**Mycolicibacterium smegmatis MSMEG_5896 (Virulence factor Mce family protein)**

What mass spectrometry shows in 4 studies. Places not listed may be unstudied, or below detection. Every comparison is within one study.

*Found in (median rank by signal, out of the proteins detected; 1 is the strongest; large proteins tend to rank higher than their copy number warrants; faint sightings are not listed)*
- cultured cells	no. 2000 of 3600 (3 studies, 1400 to 2700)

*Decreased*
- heat shock 45 °C for 3 h vs 37 °C, wild type, in Mycolicibacterium smegmatis MC2 155 cultures grown in 7H9 medium: 1.6-fold (n=3)

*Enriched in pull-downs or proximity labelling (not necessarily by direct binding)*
- HA-Mce4A pull-down vs HA control, in anti-HA immunoprecipitates from Mycolicibacterium smegmatis mc2155 cultures: 24-fold (n=2)